Proteins of non-lesional human skin from patients with in situ cutaneous squamous cell carcinoma (rows 1–481 of 2886)

Normal-appearing skin was excised at least 5 cm away from an in situ cutaneous squamous cell carcinoma during surgery, to serve as each patient's own control tissue. Proteins were extracted in RIPA detergent buffer and quantified by label-free mass spectrometry. In situ cSCC is confined to the epidermis and has not yet invaded the dermis.

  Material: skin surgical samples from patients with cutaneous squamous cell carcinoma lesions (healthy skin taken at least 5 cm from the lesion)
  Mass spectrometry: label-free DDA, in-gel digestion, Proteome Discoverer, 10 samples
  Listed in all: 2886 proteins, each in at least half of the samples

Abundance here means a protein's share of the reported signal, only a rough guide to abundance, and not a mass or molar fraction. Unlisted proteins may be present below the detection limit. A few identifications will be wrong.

ALB (Albumin): 23%; KRT1 (Keratin, type II cytoskeletal 1): 4.2%; KRT10 (Keratin, type I cytoskeletal 10): 4%; KRT5 (Keratin, type II cytoskeletal 5): 3.6%; HBB (Hemoglobin subunit beta): 3%; VIM (Vimentin): 2.2%; HBA1 (Hemoglobin subunit alpha): 1.7%; COL6A3 (Collagen alpha-3(VI) chain): 1.6%; RPS8 (Small ribosomal subunit protein eS8): 1.3%; ANXA2 (Annexin A2): 1.1%; H4C1 (Histone H4): 1.1%; KRT14 (Keratin, type I cytoskeletal 14): 1.1%; PRKDC (DNA-dependent protein kinase catalytic subunit): 1%; APCS (Serum amyloid P-component): 0.93%; AHNAK (Neuroblast differentiation-associated protein AHNAK): 0.81%; QDPR (Dihydropteridine reductase): 0.74%; TF (Serotransferrin): 0.72%.
GAPDH (Glyceraldehyde-3-phosphate dehydrogenase): 0.7%; FASN (Fatty acid synthase): 0.7%; KRT2 (Keratin, type II cytoskeletal 2 epidermal): 0.58%; MPO (Myeloperoxidase): 0.56%; COL6A1 (Collagen alpha-1(VI) chain): 0.55%; DSP (Desmoplakin): 0.53%; IGHG1 (Immunoglobulin heavy constant gamma 1): 0.52%; LUM (Lumican): 0.5%; EEF1A1 (Elongation factor 1-alpha): 0.49%; ENO1 (Alpha-enolase): 0.47%; PLEC (Plectin): 0.45%; ANPEP (Aminopeptidase N): 0.44%; DCN (Decorin): 0.44%; MYH9 (Myosin-9): 0.42%; PCOLCE (Procollagen C-endopeptidase enhancer 1): 0.4%; LGALS7 (Galectin-7): 0.39%; COL6A2 (Collagen alpha-2(VI) chain): 0.39%.
C3 (Complement C3): 0.39%; IGKC (Immunoglobulin kappa constant): 0.37%; LDHA (L-lactate dehydrogenase A chain): 0.34%; APOA1 (Apolipoprotein A-I): 0.34%; KRT17 (Keratin, type I cytoskeletal 17): 0.31%; MYH11 (Myosin-11): 0.3%; HSPA1B (Heat shock 70 kDa protein 1B): 0.29%; HSPB1 (Heat shock protein beta-1): 0.28%; TPSB2 (Tryptase beta-2): 0.27%; KRT79 (Keratin, type II cytoskeletal 79): 0.27%; PGK1 (Phosphoglycerate kinase 1): 0.26%; GSDMA (Gasdermin-A): 0.25%; PPIA (Peptidyl-prolyl cis-trans isomerase A): 0.23%; TPI1 (Triosephosphate isomerase): 0.23%; A2M (Alpha-2-macroglobulin): 0.23%; GSN (Gelsolin): 0.22%; EIF3L (Eukaryotic translation initiation factor 3 subunit L): 0.22%.
PRELP (Prolargin): 0.22%; ANXA5 (Annexin A5): 0.22%; ATP5F1B (ATP synthase F(1) complex subunit beta, mitochondrial): 0.21%; SFN (14-3-3 protein sigma): 0.21%; AHNAK2 (Protein AHNAK2): 0.21%; ALDOA (Fructose-bisphosphate aldolase A): 0.21%; ANXA1 (Annexin A1): 0.21%; YWHAZ (14-3-3 protein zeta/delta): 0.2%; FLNB (Filamin-B): 0.2%; APOB (Apolipoprotein B-100): 0.2%; PPIB (Peptidyl-prolyl cis-trans isomerase B): 0.2%; P4HB (Protein disulfide-isomerase): 0.2%; JUP (Junction plakoglobin): 0.2%; MTHFD1 (C-1-tetrahydrofolate synthase, cytoplasmic): 0.2%; ATP5F1A (ATP synthase F(1) complex subunit alpha, mitochondrial): 0.19%; HSP90B1 (Endoplasmin): 0.19%; CLTC (Clathrin heavy chain): 0.19%.
ADH1B (All-trans-retinol dehydrogenase [NAD(+)] ADH1B): 0.19%; KRT16 (Keratin, type I cytoskeletal 16): 0.19%; HP (Haptoglobin): 0.18%; AIFM1 (Apoptosis-inducing factor 1, mitochondrial): 0.18%; VCL (Vinculin): 0.17%; HSPA5 (Endoplasmic reticulum chaperone BiP): 0.17%; FGA (Fibrinogen alpha chain): 0.17%; TKT (Transketolase): 0.17%; CPA3 (Mast cell carboxypeptidase A): 0.17%; EEF2 (Elongation factor 2): 0.16%; FGB (Fibrinogen beta chain): 0.16%; NCL (Nucleolin): 0.16%; KRT15 (Keratin, type I cytoskeletal 15): 0.16%; COL14A1 (Collagen alpha-1(XIV) chain): 0.16%; HPX (Hemopexin): 0.16%; COL12A1 (Collagen alpha-1(XII) chain): 0.15%; H3-3A (Histone H3.3): 0.15%.
IQGAP1 (Ras GTPase-activating-like protein IQGAP1): 0.15%; PRDX1 (Peroxiredoxin-1): 0.15%; SPTBN1 (Spectrin beta chain, non-erythrocytic 1): 0.15%; WDR1 (WD repeat-containing protein 1): 0.15%; ACTN4 (Alpha-actinin-4): 0.15%; IGHA1 (Immunoglobulin heavy constant alpha 1): 0.14%; HSPA8 (Heat shock cognate 71 kDa protein): 0.14%; PKM (Pyruvate kinase PKM): 0.14%; TAGLN (Transgelin): 0.14%; NNMT (Nicotinamide N-methyltransferase): 0.14%; TLN1 (Talin-1): 0.13%; KRT7 (Keratin, type II cytoskeletal 7): 0.13%; PFN1 (Profilin-1): 0.13%; PRDX2 (Peroxiredoxin-2): 0.13%; HSP90AA1 (Heat shock protein HSP 90-alpha): 0.13%; CTSD (Cathepsin D): 0.13%; MDH2 (Malate dehydrogenase, mitochondrial): 0.12%.
PRDX6 (Peroxiredoxin-6): 0.12%; RPS27A (Ubiquitin-ribosomal protein eS31 fusion protein): 0.12%; FABP5 (Fatty acid-binding protein 5): 0.12%; SERPINA3 (Alpha-1-antichymotrypsin): 0.11%; SERPINB5 (Serpin B5): 0.11%; DYNC1H1 (Cytoplasmic dynein 1 heavy chain 1): 0.11%; LMNA (Prelamin-A/C): 0.11%; LGALS1 (Galectin-1): 0.11%; IGLC2 (Immunoglobulin lambda constant 2): 0.11%; ATP1A1 (Sodium/potassium-transporting ATPase subunit alpha-1): 0.11%; PEBP1 (Phosphatidylethanolamine-binding protein 1): 0.11%; FGG (Fibrinogen gamma chain): 0.11%; HSPD1 (60 kDa chaperonin): 0.1%; HSP90AB1 (Heat shock protein HSP 90-beta): 0.1%; CFL1 (Cofilin-1): 0.1%; CMA1 (Chymase): 0.099%; GSTP1 (Glutathione S-transferase P): 0.099%.
UBA1 (Ubiquitin-like modifier-activating enzyme 1): 0.099%; CTSG (Cathepsin G): 0.098%; CALR (Calreticulin): 0.098%; COL1A1 (Collagen alpha-1(I) chain): 0.097%; ALDH9A1 (4-trimethylaminobutyraldehyde dehydrogenase): 0.097%; GPI (Glucose-6-phosphate isomerase): 0.096%; KRT19 (Keratin, type I cytoskeletal 19): 0.096%; CA1 (Carbonic anhydrase 1): 0.095%; TALDO1 (Transaldolase): 0.094%; HSPG2 (Basement membrane-specific heparan sulfate proteoglycan core protein): 0.092%; RPS3 (Small ribosomal subunit protein uS3): 0.087%; ACSL1 (Long-chain-fatty-acid--CoA ligase 1): 0.087%; KRT8 (Keratin, type II cytoskeletal 8): 0.087%; CAP1 (Adenylyl cyclase-associated protein 1): 0.086%; YWHAE (14-3-3 protein epsilon): 0.085%; S100A8 (Protein S100-A8): 0.085%; MSN (Moesin): 0.085%.
PKP1 (Plakophilin-1): 0.084%; ALDH2 (Aldehyde dehydrogenase, mitochondrial): 0.084%; FLG (Filaggrin): 0.084%; PPL (Periplakin): 0.082%; CANX (Calnexin): 0.08%; PDIA3 (Protein disulfide-isomerase A3): 0.08%; GLUD1 (Glutamate dehydrogenase 1, mitochondrial): 0.079%; FN1 (Fibronectin): 0.078%; TRIM29 (Tripartite motif-containing protein 29): 0.077%; DPYSL2 (Dihydropyrimidinase-related protein 2): 0.076%; CLU (Clusterin): 0.075%; MYL6 (Myosin light polypeptide 6): 0.075%; POSTN (Periostin): 0.075%; AOC3 (Amine oxidase [copper-containing] 3): 0.074%; HBD (Hemoglobin subunit delta): 0.074%; MDH1 (Malate dehydrogenase): 0.074%; PYGB (Glycogen phosphorylase, brain form): 0.072%.
H2BC18 (Histone H2B type 2-F): 0.071%; SNRPA1 (U2 small nuclear ribonucleoprotein A'): 0.071%; PSMA1 (Proteasome subunit alpha type-1): 0.071%; PDCD6IP (Programmed cell death 6-interacting protein): 0.07%; COL1A2 (Collagen alpha-2(I) chain): 0.07%; CYB5R3 (NADH-cytochrome b5 reductase 3): 0.07%; DSG1 (Desmoglein-1): 0.069%; ANXA4 (Annexin A4): 0.068%; F13A1 (Coagulation factor XIII A chain): 0.067%; CASP14 (Caspase-14): 0.067%; OGN (Mimecan): 0.067%; LGALS3 (Galectin-3): 0.066%; CFH (Complement factor H): 0.066%; AP2M1 (AP-2 complex subunit mu): 0.065%; HSPA9 (75 kDa glucose-regulated protein): 0.065%; EZR (Ezrin): 0.065%; DES (Desmin): 0.064%.
ANXA6 (Annexin A6): 0.064%; CAT (Catalase): 0.064%; RNH1 (Ribonuclease inhibitor): 0.063%; GANAB (Neutral alpha-glucosidase AB): 0.062%; ACADVL (Very long-chain specific acyl-CoA dehydrogenase, mitochondrial): 0.062%; MYO1C (Unconventional myosin-Ic): 0.062%; MPZ (Myelin peripheral protein): 0.062%; KRT77 (Keratin, type II cytoskeletal 1b): 0.061%; APOD (Apolipoprotein D): 0.061%; LDHB (L-lactate dehydrogenase): 0.06%; APOE (Apolipoprotein E): 0.06%; IGHM (Immunoglobulin heavy constant mu): 0.06%; TXN (Thioredoxin): 0.06%; IDH2 (Isocitrate dehydrogenase [NADP], mitochondrial): 0.059%; KRT6A (Keratin, type II cytoskeletal 6A): 0.059%; STIP1 (Stress-induced-phosphoprotein 1): 0.059%; GC (Gc-globulin): 0.058%.
CALML3 (Calmodulin-like protein 3): 0.058%; EHD2 (EH domain-containing protein 2): 0.058%; CLIC1 (Chloride intracellular channel protein 1): 0.058%; SOD2 (Superoxide dismutase [Mn], mitochondrial): 0.058%; ACO1 (Cytoplasmic aconitate hydratase): 0.057%; PLS3 (Plastin-3): 0.057%; TAGLN2 (Transgelin-2): 0.057%; SFPQ (Splicing factor, proline- and glutamine-rich): 0.057%; TPM3 (Tropomyosin alpha-3 chain): 0.057%; FTL (Ferritin light chain): 0.057%; XRCC6 (X-ray repair cross-complementing protein 6): 0.056%; SBSN (Suprabasin): 0.055%; BGN (Biglycan): 0.055%; PGD (6-phosphogluconate dehydrogenase, decarboxylating): 0.055%; APMAP (Adipocyte plasma membrane-associated protein): 0.055%; IDH1 (Isocitrate dehydrogenase [NADP] cytoplasmic): 0.055%; HK1 (Hexokinase-1): 0.054%.
APOA4 (Apolipoprotein A-IV): 0.054%; CCT3 (T-complex protein 1 subunit gamma): 0.053%; CSTA (Cystatin-A): 0.053%; RACK1 (Small ribosomal subunit protein RACK1): 0.052%; LCP1 (Plastin-2): 0.052%; HNRNPA2B1 (Heterogeneous nuclear ribonucleoproteins A2/B1): 0.051%; TPM4 (Tropomyosin alpha-4 chain): 0.051%; ARHGDIA (Rho GDP-dissociation inhibitor 1): 0.051%; HADHB (Trifunctional enzyme subunit beta, mitochondrial): 0.051%; RPS16 (40S ribosomal protein S16): 0.05%; FTH1 (Ferritin heavy chain): 0.049%; AZGP1 (Zinc-alpha-2-glycoprotein): 0.049%; CSTB (Cystatin-B): 0.049%; PRDX5 (Peroxiredoxin-5, mitochondrial): 0.049%; LYZ (Lysozyme C): 0.048%; RPSA (Small ribosomal subunit protein uS2): 0.048%; GDI2 (Rab GDP dissociation inhibitor beta): 0.048%.
SOD3 (Extracellular superoxide dismutase [Cu-Zn]): 0.048%; SERPINC1 (Antithrombin-III): 0.048%; PHGDH (D-3-phosphoglycerate dehydrogenase): 0.048%; PHB1 (Prohibitin 1): 0.047%; NPEPPS (Aminopeptidase): 0.047%; EEF1G (Elongation factor 1-gamma): 0.046%; ACTA2 (Actin, aortic smooth muscle): 0.046%; YWHAB (14-3-3 protein beta/alpha): 0.046%; TUBB (Tubulin beta chain): 0.046%; ACO2 (Aconitate hydratase, mitochondrial): 0.046%; SELENBP1 (Methanethiol oxidase): 0.046%; CAPN1 (Calpain-1 catalytic subunit): 0.046%; LMNB2 (Lamin-B2): 0.046%; XRCC5 (X-ray repair cross-complementing protein 5): 0.046%; HNRNPU (Heterogeneous nuclear ribonucleoprotein U): 0.045%; VDAC2 (Outer mitochondrial membrane protein porin 2): 0.045%; VDAC1 (Non-selective voltage-gated ion channel VDAC1): 0.045%.
KRT6B (Keratin, type II cytoskeletal 6B): 0.045%; RPS3A (Small ribosomal subunit protein eS1): 0.045%; SLC25A3 (Solute carrier family 25 member 3): 0.044%; FSCN1 (Fascin): 0.044%; FDPS (Farnesyl pyrophosphate synthase): 0.043%; HADHA (Enoyl-CoA hydratase): 0.043%; PGAM1 (Phosphoglycerate mutase 1): 0.043%; RAN (GTP-binding nuclear protein Ran): 0.043%; RPS13 (Small ribosomal subunit protein uS15): 0.042%; CALM3 (Calmodulin-3): 0.042%; LAP3 (Cytosol aminopeptidase): 0.042%; RPS9 (Small ribosomal subunit protein uS4): 0.042%; EPPK1 (Epiplakin): 0.042%; TGFBI (Transforming growth factor-beta-induced protein ig-h3): 0.041%; RPN1 (Dolichyl-diphosphooligosaccharide--protein glycosyltransferase subunit 1): 0.041%; TUFM (Elongation factor Tu, mitochondrial): 0.041%; S100A9 (Protein S100-A9): 0.04%.
PHB2 (Prohibitin-2): 0.04%; NUMA1 (Nuclear mitotic apparatus protein 1): 0.04%; S100A6 (Protein S100-A6): 0.04%; VTN (Vitronectin): 0.04%; VPS35 (Vacuolar protein sorting-associated protein 35): 0.04%; VAT1 (Synaptic vesicle membrane protein VAT-1 homolog): 0.04%; CKAP4 (Cytoskeleton-associated protein 4): 0.04%; ORM1 (Alpha-1-acid glycoprotein 1): 0.039%; HMGCS1 (Hydroxymethylglutaryl-CoA synthase, cytoplasmic): 0.039%; CBR1 (Carbonyl reductase [NADPH] 1): 0.039%; RAB11B (Ras-related protein Rab-11B): 0.039%; CCT8 (T-complex protein 1 subunit theta): 0.038%; RPL10A (Large ribosomal subunit protein uL1): 0.038%; AHCY (Adenosylhomocysteinase): 0.038%; ATP5PO (ATP synthase peripheral stalk subunit OSCP, mitochondrial): 0.038%; AKR1A1 (Aldo-keto reductase family 1 member A1): 0.038%; PGM1 (Phosphoglucomutase-1): 0.038%.
SERPINA1 (Alpha-1-antitrypsin): 0.038%; ARPC2 (Actin-related protein 2/3 complex subunit 2): 0.038%; MYOF (Myoferlin): 0.038%; CAV1 (Caveolin-1): 0.038%; SND1 (Staphylococcal nuclease domain-containing protein 1): 0.037%; G6PD (Glucose-6-phosphate 1-dehydrogenase): 0.037%; RPL7A (Large ribosomal subunit protein eL8): 0.037%; SOD1 (Superoxide dismutase [Cu-Zn]): 0.037%; C9 (Complement component C9): 0.037%; EPHX1 (Epoxide hydrolase 1): 0.037%; RPL4 (Large ribosomal subunit protein uL4): 0.036%; LMNB1 (Lamin-B1): 0.036%; RPLP0 (Large ribosomal subunit protein uL10): 0.036%; PSME1 (Proteasome activator complex subunit 1): 0.036%; CAND1 (Cullin-associated NEDD8-dissociated protein 1): 0.036%; PARK7 (Parkinson disease protein 7): 0.036%; ACLY (ATP-citrate synthase): 0.036%.
RPS18 (Small ribosomal subunit protein uS13): 0.035%; PLXNB2 (Plexin-B2): 0.035%; B4E1Z4 (C3/C5 convertase): 0.035%; ADH5 (Alcohol dehydrogenase class-3): 0.035%; CAPG (Macrophage-capping protein): 0.035%; IMMT (MICOS complex subunit MIC60): 0.035%; RPL6 (Large ribosomal subunit protein eL6): 0.035%; IGLL5 (Immunoglobulin lambda-like polypeptide 5): 0.035%; YWHAQ (14-3-3 protein theta): 0.035%; GOT2 (Aspartate aminotransferase, mitochondrial): 0.034%; RPL7 (Large ribosomal subunit protein uL30): 0.034%; ALDH1A1 (Aldehyde dehydrogenase 1A1): 0.034%; EIF4A1 (Eukaryotic initiation factor 4A-I): 0.034%; SEPTIN9 (Septin-9): 0.034%; AP3B1 (AP-3 complex subunit beta-1): 0.034%; MVP (Major vault protein): 0.034%; AMBP (Protein AMBP): 0.033%.
HEBP2 (Heme-binding protein 2): 0.033%; SLC25A5 (ADP/ATP translocase 2): 0.033%; CSE1L (Exportin-2): 0.033%; DDB1 (DNA damage-binding protein 1): 0.033%; CA2 (Carbonic anhydrase 2): 0.033%; SH3BGRL (Adapter SH3BGRL): 0.033%; EIF5A (Eukaryotic translation initiation factor 5A): 0.033%; DHX9 (ATP-dependent RNA helicase A): 0.033%; HNRNPA1 (Helix-destabilizing protein): 0.032%; CSNK1A1 (Casein kinase I isoform alpha): 0.032%; RPS25 (Small ribosomal subunit protein eS25): 0.032%; FADS2 (Acyl-CoA 6-desaturase): 0.031%; DDAH2 (Putative hydrolase DDAH2): 0.031%; RPL5 (60S ribosomal protein L5): 0.031%; TYMP (Thymidine phosphorylase): 0.031%; ACTR3 (Actin-related protein 3): 0.031%; DPYSL3 (Dihydropyrimidinase-related protein 3): 0.031%.
HNRNPC (Heterogeneous nuclear ribonucleoproteins C1/C2): 0.031%; LRPPRC (Leucine-rich PPR motif-containing protein, mitochondrial): 0.031%; S100A10 (Protein S100-A10): 0.03%; ACTB (Actin, cytoplasmic 1): 0.03%; ATP5PD (ATP synthase peripheral stalk subunit d, mitochondrial): 0.03%; PA2G4 (Proliferation-associated protein 2G4): 0.03%; RPS4X (Small ribosomal subunit protein eS4, X isoform): 0.03%; ACAA2 (3-ketoacyl-CoA thiolase, mitochondrial): 0.03%; BLVRB (Flavin reductase (NADPH)): 0.03%; A2ML1 (Alpha-2-macroglobulin-like protein 1): 0.03%; CNDP2 (Cytosolic non-specific dipeptidase): 0.03%; RPL8 (Large ribosomal subunit protein uL2): 0.029%; APOH (Beta-2-glycoprotein 1): 0.029%; ATIC (Bifunctional purine biosynthesis protein ATIC): 0.029%; SERPINF1 (Pigment epithelium-derived factor): 0.029%; STOM (Stomatin): 0.028%; COPA (Coatomer subunit alpha): 0.028%.
CCT2 (T-complex protein 1 subunit beta): 0.028%; TFG (Protein TFG): 0.028%; MIF (Macrophage migration inhibitory factor): 0.028%; ALDH7A1 (Alpha-aminoadipic semialdehyde dehydrogenase): 0.028%; VCP (Transitional endoplasmic reticulum ATPase): 0.028%; UQCRC2 (Cytochrome b-c1 complex subunit 2, mitochondrial): 0.028%; UQCRC1 (Cytochrome b-c1 complex subunit 1, mitochondrial): 0.028%; SERPING1 (Plasma protease C1 inhibitor): 0.028%; LTF (Lactotransferrin): 0.027%; PDIA4 (Protein disulfide-isomerase A4): 0.027%; PPP2R1A (Serine/threonine-protein phosphatase 2A 65 kDa regulatory subunit A alpha isoform): 0.027%; SULT2B1 (Sulfotransferase 2B1): 0.027%; ARPC1B (Actin-related protein 2/3 complex subunit 1B): 0.027%; DLST (Dihydrolipoyllysine-residue succinyltransferase component of 2-oxoglutarate dehydrogenase complex, mitochondrial): 0.027%; SF3B1 (Splicing factor 3B subunit 1): 0.027%; TUBB4B (Tubulin beta-4B chain): 0.027%; EEF1D (Elongation factor 1-delta): 0.027%.
SLC4A1 (Band 3 anion transport protein): 0.027%; TGM3 (Protein-glutamine gamma-glutamyltransferase E): 0.027%; RRBP1 (Ribosome-binding protein 1): 0.027%; ITGB1 (Integrin beta): 0.026%; ATP5F1C (ATP synthase F(1) complex subunit gamma, mitochondrial): 0.026%; DECR1 (2,4-dienoyl-CoA reductase [(3E)-enoyl-CoA-producing], mitochondrial): 0.026%; KNG1 (Kininogen-1): 0.026%; ESYT1 (Extended synaptotagmin-1): 0.026%; RAB7A (Ras-related protein Rab-7a): 0.026%; HNRNPA3 (Heterogeneous nuclear ribonucleoprotein A3): 0.026%; DSC3 (Desmocollin-3): 0.026%; ACADM (Medium-chain specific acyl-CoA dehydrogenase, mitochondrial): 0.026%; CYB5A (Cytochrome b5): 0.026%; PDIA6 (Protein disulfide-isomerase A6): 0.026%; RPS2 (Small ribosomal subunit protein uS5): 0.025%; APRT (Adenine phosphoribosyltransferase): 0.025%; HNRNPL (Heterogeneous nuclear ribonucleoprotein L): 0.025%.
CCT7 (T-complex protein 1 subunit eta): 0.025%; IGHV3OR16-9 (Immunoglobulin heavy variable 3/OR16-9 (non-functional)): 0.025%; PCBP1 (Poly(rC)-binding protein 1): 0.025%; ILF3 (Interleukin enhancer-binding factor 3): 0.025%; PRXL2A (Peroxiredoxin-like 2A): 0.025%; PSMD5 (26S proteasome non-ATPase regulatory subunit 5): 0.025%; NPM1 (Nucleophosmin): 0.025%; EFEMP1 (EGF-containing fibulin-like extracellular matrix protein 1): 0.024%; RPL27 (Large ribosomal subunit protein eL27): 0.024%; CCT4 (T-complex protein 1 subunit delta): 0.024%; ST13 (Hsc70-interacting protein): 0.024%; H2BC21 (Histone H2B type 2-E): 0.024%; TUBA4A (Tubulin alpha-4A chain): 0.024%; CCT6A (T-complex protein 1 subunit zeta): 0.024%; RPL12 (Large ribosomal subunit protein uL11): 0.024%; PABPC1 (Polyadenylate-binding protein): 0.024%; ACTR2 (Actin-related protein 2): 0.024%.
COX4I1 (Cytochrome c oxidase subunit 4 isoform 1, mitochondrial): 0.024%; PSMA6 (Proteasome subunit alpha type-6): 0.024%; CSRP1 (Cysteine and glycine-rich protein 1): 0.024%; PKP3 (Plakophilin-3): 0.024%; A1BG (Alpha-1B-glycoprotein): 0.023%; PSMD2 (26S proteasome non-ATPase regulatory subunit 2): 0.023%; CRABP2 (Cellular retinoic acid-binding protein 2): 0.023%; SEPTIN2 (Septin-2): 0.023%; PDHB (Pyruvate dehydrogenase E1 component subunit beta, mitochondrial): 0.023%; HNRNPM (Heterogeneous nuclear ribonucleoprotein M): 0.023%; PTGFRN (Prostaglandin F2 receptor negative regulator): 0.023%; PLIN4 (Perilipin-4): 0.023%; PSMA7 (Proteasome subunit alpha type-7): 0.023%; DNAJB11 (DnaJ homolog subfamily B member 11): 0.023%; PLIN3 (Perilipin-3): 0.023%; PRDX3 (Thioredoxin-dependent peroxide reductase, mitochondrial): 0.023%; ITIH2 (Inter-alpha-trypsin inhibitor heavy chain H2): 0.023%.
EIF4A3 (Eukaryotic initiation factor 4A-III): 0.023%; CKB (Creatine kinase B-type): 0.023%; PLIN1 (Perilipin-1): 0.022%; RPL11 (Large ribosomal subunit protein uL5): 0.022%; SAMHD1 (Deoxynucleoside triphosphate triphosphohydrolase SAMHD1): 0.022%; SUCLG2 (Succinate--CoA ligase [GDP-forming] subunit beta, mitochondrial): 0.022%; NAMPT (Nicotinamide phosphoribosyltransferase): 0.022%; ARPC4 (Actin-related protein 2/3 complex subunit 4): 0.022%; LTA4H (Leukotriene A-4 hydrolase): 0.022%; MGST1 (Microsomal glutathione S-transferase 1): 0.022%; RPS20 (Small ribosomal subunit protein uS10): 0.022%; ANXA7 (Annexin A7): 0.022%; PRKCSH (Glucosidase 2 subunit beta): 0.022%; TTR (Transthyretin): 0.022%; CAVIN1 (Caveolae-associated protein 1): 0.022%; NSF (Vesicle-fusing ATPase): 0.021%; BLMH (Bleomycin hydrolase): 0.021%.
DARS1 (Aspartate--tRNA ligase, cytoplasmic): 0.021%; RPL23A (60S ribosomal protein L23a): 0.021%; COL18A1 (Collagen alpha-1(XVIII) chain): 0.021%; PPM1G (Protein phosphatase 1G): 0.021%; PSMA5 (Proteasome subunit alpha type-5): 0.021%; RPL13 (Large ribosomal subunit protein eL13): 0.021%; COL4A1 (Collagen alpha-1(IV) chain): 0.021%; FBLN2 (Fibulin-2): 0.021%; PGM2 (Phosphopentomutase): 0.021%; ALDOC (Fructose-bisphosphate aldolase C): 0.021%; ALOX15B (Polyunsaturated fatty acid lipoxygenase ALOX15B): 0.021%; ERAP1 (Endoplasmic reticulum aminopeptidase 1): 0.021%; HSPA4 (Heat shock 70 kDa protein 4): 0.021%; GOT1 (Aspartate aminotransferase, cytoplasmic): 0.02%; GLOD4 (Glyoxalase domain-containing protein 4): 0.02%; FBLN1 (Fibulin-1): 0.02%; CS (Citrate synthase, mitochondrial): 0.02%.
PSMD11 (26S proteasome non-ATPase regulatory subunit 11): 0.02%; KPNB1 (Importin subunit beta-1): 0.02%; PTPA (Serine/threonine-protein phosphatase 2A activator): 0.02%; HP1BP3 (Heterochromatin protein 1-binding protein 3): 0.02%; H3BN98 (40S ribosomal protein S15a): 0.02%; FH (Fumarate hydratase, mitochondrial): 0.02%; GM2A (Ganglioside GM2 activator): 0.02%; RPL3 (Large ribosomal subunit protein uL3): 0.02%; GSTO1 (Glutathione S-transferase omega-1): 0.02%; RAB14 (Ras-related protein Rab-14): 0.02%; SERPINB1 (Leukocyte elastase inhibitor): 0.02%; S100A7 (Protein S100-A7): 0.02%; RPN2 (Dolichyl-diphosphooligosaccharide--protein glycosyltransferase subunit 2): 0.02%; SERPINB3 (Serpin B3): 0.02%; CD9 (Tetraspanin): 0.02%; DBI (Acyl-CoA-binding protein): 0.02%; ANXA11 (Annexin A11): 0.02%.
GPD1 (Glycerol-3-phosphate dehydrogenase [NAD(+)], cytoplasmic): 0.02%; HMGB1 (High mobility group protein B1): 0.02%; TCP1 (T-complex protein 1 subunit alpha): 0.019%; CAPN2 (Calpain-2 catalytic subunit): 0.019%; MACROH2A1 (Core histone macro-H2A.1): 0.019%; SQOR (Sulfide:quinone oxidoreductase, mitochondrial): 0.019%; H2AZ2 (Histone H2A.V): 0.019%; SLC25A11 (Mitochondrial 2-oxoglutarate/malate carrier protein): 0.019%; RPL18 (60S ribosomal protein L18): 0.019%; FHL1 (Four and a half LIM domains protein 1): 0.019%; PSMA3 (Proteasome subunit alpha type-3): 0.019%; PSMC2 (26S proteasome regulatory subunit 7): 0.019%; OGDH (2-oxoglutarate dehydrogenase complex component E1): 0.019%; YWHAG (14-3-3 protein gamma): 0.019%; EEF1B2 (Elongation factor 1-beta): 0.019%; ILF2 (Interleukin enhancer-binding factor 2): 0.019%; HADH (Hydroxyacyl-coenzyme A dehydrogenase, mitochondrial): 0.019%.
GGCT (Gamma-glutamylcyclotransferase): 0.019%; RDH11 (Retinol dehydrogenase 11): 0.019%; IDE (Insulin-degrading enzyme): 0.019%; LXN (Latexin): 0.019%; HNRNPUL2-BSCL2 (Heterogeneous nuclear ribonucleoprotein U-like protein 2): 0.019%.

Albumin ranks highest, and hemoglobin, transferrin, immunoglobulins and complement C3 are also prominent, since skin holds blood and interstitial fluid. The epidermis shows up as keratins 1, 10, 5 and 14, galectin-7 and desmoplakin, and the dermis as collagen VI, lumican and decorin. Mast cell tryptase (TPSB2) and smooth muscle myosin (MYH11) point to mast cells and vascular or arrector pili muscle.